Title: Mus musculus E3 ubiquitin-protein ligase TRIM71 (Trim71)

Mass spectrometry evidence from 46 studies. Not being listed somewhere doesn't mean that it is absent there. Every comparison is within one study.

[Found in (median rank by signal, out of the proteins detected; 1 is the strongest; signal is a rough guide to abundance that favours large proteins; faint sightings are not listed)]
* spermatogonia  rank 920 of 5900 (2 studies, 590 to 1200)
* retinal progenitor cells  rank 1100 of 4700 (1 study)
* mini-oocytes  rank 1400 of 6000 (1 study)
* embryo  rank 1400 of 5700 (1 study)
* head  rank 1500 of 5800 (1 study)
* embryonic stem cells  rank 1400 of 5000 (25 studies, middle half 1100 to 1700)
* gastruloids  rank 1400 of 5000 (1 study)
* pluripotent stem cells  rank 2000 of 7000 (1 study)
* CGR8 cells  rank 1900 of 6000 (1 study)
* neural stem cells  rank 2000 of 3100 (1 study)
* somites  rank 3400 of 7500 (1 study)
* full-grown oocytes  rank 2600 of 4200 (1 study)
* anterior presomitic mesoderm  rank 3700 of 7500 (1 study)
* posterior presomitic mesoderm  rank 3700 of 7400 (1 study)
* spermatocytes  rank 3900 of 7000 (1 study)
* testis  rank 4500 of 8900 (2 studies, 4400 to 4700)

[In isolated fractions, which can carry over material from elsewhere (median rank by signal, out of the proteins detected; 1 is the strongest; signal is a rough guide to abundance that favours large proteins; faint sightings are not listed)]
* embryonic stem cells, mitotic chromosomes  rank 430 of 3100 (1 study)
* stem cells, chromatin  rank 620 of 4300 (1 study)
* pluripotent stem cells, chromatin  rank 850 of 5600 (1 study)
* embryonic stem cells, nucleus  rank 1500 of 6700 (1 study)
* embryonic stem cells, chromatin  rank 1700 of 6100 (2 studies, 1100 to 2300)

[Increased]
* mTOR inhibitor (5 days) vs normal E4.5, in single pre-implantation mouse embryos: 2.1x (n=4)
* 4F mini-oocytes (day 21) vs in vivo fully grown oocytes, in oocyte-like cells (mini-oocytes) induced in culture from mouse embryonic stem cells vs fully grown oocytes collected from ovaries of mice: 4.2x (n=3)
* 8F mini-oocytes (day 21) vs in vivo fully grown oocytes, in oocyte-like cells (mini-oocytes) induced in culture from mouse embryonic stem cells vs fully grown oocytes collected from ovaries of mice: 3.9x (n=3)
* early pachytene vs zygotene spermatocytes, in sorted male germ cells from mouse testis: 2.3x (n=3)

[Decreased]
* 2i + LIF medium vs serum + LIF medium, in chromatin purified by SPACE from 46C mouse embryonic stem cells: 1.5x (n=2)
* postnatal day 10 vs day 5, in oocytes isolated from mouse ovaries: 1.6x (n=6)
* round spermatids vs late diplotene spermatocytes, in sorted male germ cells from mouse testis: 15x (n=3)
* zygotene vs leptotene spermatocytes, in sorted male germ cells from mouse testis: 3.9x (n=3)
* early diplotene vs late pachytene spermatocytes, in sorted male germ cells from mouse testis: quantified only in Late pachytene (n=3)

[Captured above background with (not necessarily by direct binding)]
* Klf2 pull-down vs control pull-down, in nuclear extracts of mouse embryonic stem cells incubated with beads: 2.7x (n=2, technical repeats)
* Trincr1 RNA fragment T3 pull-down vs control RNA fragment T5 pull-down, in RNA pull-downs from lysates of mouse embryonic stem cells: 82x (n=2)
* FLAG-Eif4a2 isoform 1 pull-down vs empty FLAG vector, in anti-FLAG pull-downs from Eif4a2-knockout mouse embryonic stem cells: 66x (n=3)
* FLAG-Eif4a2 PTC pull-down vs empty FLAG vector, in anti-FLAG pull-downs from Eif4a2-knockout mouse embryonic stem cells: 9.1x (n=3)
* tagged Ago2 pull-down vs untagged control, in anti-FLAG immunoprecipitates from mouse embryonic stem cells: quantified only in Ago2 bait (n=3)
* BRD2 (anti-mAID) pull-down vs IgG control, in anti-mAID pull-downs from nuclear extracts of mouse embryonic stem cells with endogenous BRD2-mAID-V5: 2.1x (n=3)
* KLF5 antibody pull-down vs IgG control, in anti-KLF5 and control IgG immunoprecipitations from mouse E14 embryonic stem cells: quantified only in ESC KLF5 (n=3)

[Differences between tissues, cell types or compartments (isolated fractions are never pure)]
* BFP-positive vs reporter-negative cells, in FACS-sorted cells from mouse embryonic stem cell-derived gastruloids: 1.5x higher (n=3)

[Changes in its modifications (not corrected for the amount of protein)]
* S174 phosphorylation (Q1PSW8): etoposide (0.5 µM, 4 h) vs untreated, in mouse embryonic stem cells grown in SILAC medium: 2.6x lower (n=2)